## Iron and phosphorus co-limitation versus nutrient-replete growth in Trichodesmium erythraeum IMS101 at 750 ppm CO2

Trichodesmium erythraeum IMS101 lines selected for about seven years at 750 ppm CO2 were kept for about a year under simultaneous limitation by iron (10 nM) and phosphate (0.25 µM). These were compared with replete cultures (250 nM iron, 10 µM phosphate). Co-limitation by both nutrients is thought to be widespread in the ocean regions where this nitrogen-fixing cyanobacterium lives.

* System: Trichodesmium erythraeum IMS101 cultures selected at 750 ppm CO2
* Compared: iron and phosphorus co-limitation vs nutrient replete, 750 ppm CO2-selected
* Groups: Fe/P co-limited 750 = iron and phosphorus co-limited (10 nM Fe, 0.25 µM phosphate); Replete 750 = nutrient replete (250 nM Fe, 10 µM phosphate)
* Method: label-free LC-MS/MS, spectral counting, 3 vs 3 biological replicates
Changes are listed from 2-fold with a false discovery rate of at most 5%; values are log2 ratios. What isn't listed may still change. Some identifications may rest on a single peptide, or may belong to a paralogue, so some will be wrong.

Of 1906 proteins compared, 4 were higher and 1 lower in “Fe/P co-limited 750” than in “Replete 750”.

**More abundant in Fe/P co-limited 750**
* gi|113477299 (hypothetical protein)  +3.3, 3/3 agree
* gi|113477276 (AMP-dependent synthetase and ligase)  +2.9, 3/3 agree
* gi|113476970 (hemolysin-type calcium-binding protein)  +1.2, 3/3 agree

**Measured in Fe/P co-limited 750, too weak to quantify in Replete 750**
* gi|113474026 (peptidase S8/S53 subtilisin kexin sedolisin)  3/3 replicates

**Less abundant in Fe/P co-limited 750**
* gi|113474854 (methionine synthase)  -1.7, 3/3 agree

The changes combine phosphorus-stress markers, such as an uncharacterized protein and a hemolysin-type calcium-binding protein, with an AMP-dependent synthetase/ligase that also rises under iron limitation alone. A subtilisin-like peptidase is detected only in co-limited cultures, and one methionine synthase decreases.